## Sus scrofa RPL11 Large ribosomal subunit protein uL5

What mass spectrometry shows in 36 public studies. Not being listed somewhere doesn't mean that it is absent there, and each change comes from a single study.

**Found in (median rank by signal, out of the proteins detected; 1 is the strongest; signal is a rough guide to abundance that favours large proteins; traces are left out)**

* pancreas: #110 of 6500 (2 studies, 56 to 170)
* stomach pylorus: #81 of 3000 (1 study)
* pancreatic ductal organoids: #190 of 8300 (1 study)
* cecum: #140 of 3500 (1 study)
* muscle satellite cells: #140 of 2700 (1 study)
* distal colon: #230 of 3200 (1 study)
* proximal colon: #240 of 3500 (1 study)
* lung: #230 of 2800 (2 studies, 31 to 440)
* duodenum: #280 of 3500 (1 study)
* peripheral blood mononuclear cells: #280 of 2800 (1 study)
* lung: #500 of 6100 (1 study)
* liver: #410 of 3700 (2 studies, 160 to 670)
* left ventricle: #530 of 5000 (1 study)
* articular cartilage: #180 of 520 (1 study)
* maxillary alveolar bone: #170 of 430 (1 study)
* left atrium: #620 of 5200 (1 study)
* IPEC-J2 cells (Sus scrofa with Salmonella enterica): #390 of 2100 (1 study)
* jejunum: #510 of 3500 (1 study)
* longissimus dorsi muscle: #680 of 5100 (1 study)
* mandibular alveolar bone: #190 of 400 (1 study)
* IPEC-J2 cells: #440 of 2000 (1 study)
* artery: #450 of 2100 (1 study)
* right ventricle: #720 of 5000 (1 study)
* right atrium: #750 of 5200 (1 study)
* skeletal muscle (upper arm): #480 of 1600 (1 study)
* granulosa cells: #800 of 3700 (2 studies, 520 to 1100)
* skeletal muscle (thigh): #630 of 1700 (1 study)
* airway leukocytes: #750 of 2400 (1 study)
* retina: #380 of 610 (1 study)
* heart: #700 of 1700 (1 study)
* glomerulus: #620 of 1400 (1 study)
* breast: #790 of 2200 (1 study)
* skeletal muscle: #810 of 2100 (3 studies, 460 to 820)
* adenohypophysis: #940 of 2600 (1 study)
* anterior pituitary cells: #1700 of 6400 (1 study)
* lung lower lobe: #1200 of 3200 (1 study)
* stomach fundus: #1200 of 2400 (1 study)
* liver: #930 of 1500 (1 study)
* ileum: #1400 of 3300 (1 study)
* heart left ventricle: #1600 of 3500 (1 study)
* kidney: #1500 of 3300 (1 study)
* endometrium: #2200 of 5100 (1 study)
* cerebral cortex: #2700 of 4600 (1 study)
* caudate nucleus: #3000 of 5100 (1 study)

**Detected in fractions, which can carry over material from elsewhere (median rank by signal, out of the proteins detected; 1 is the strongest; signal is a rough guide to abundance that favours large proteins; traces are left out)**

* liver, microsomes: #98 of 1800 (1 study)
* small intestine, extracellular matrix: #87 of 700 (1 study)
* gastric parietal cells, tubulovesicles: #230 of 2400 (1 study)
* gastric parietal cells, stimulation-associated vesicles: #280 of 2400 (1 study)
* artery, decellularized extracellular matrix: #380 of 2400 (1 study)

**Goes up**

* liver microsomes of Göttingen minipigs | postnatal day 7 vs adult | 1.6-fold (n=4)
* liver microsomes of Göttingen minipigs | postnatal day 3 vs adult | 1.6-fold (n=4)
* liver microsomes of Göttingen minipigs | postnatal day 1 vs adult | 1.7-fold (n=4)
* liver microsomes of Göttingen minipigs | gestational day 108 vs adult | 1.7-fold (n=4)

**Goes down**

* longissimus dorsi muscle of large-body Lijiang pigs | 6 months vs 0 months old, large-body Lijiang pigs | 1.6-fold (n=3)
* longissimus dorsi muscle of small-body Lijiang pigs | 6 months vs 0 months old, small-body Lijiang pigs | 1.5-fold (n=3)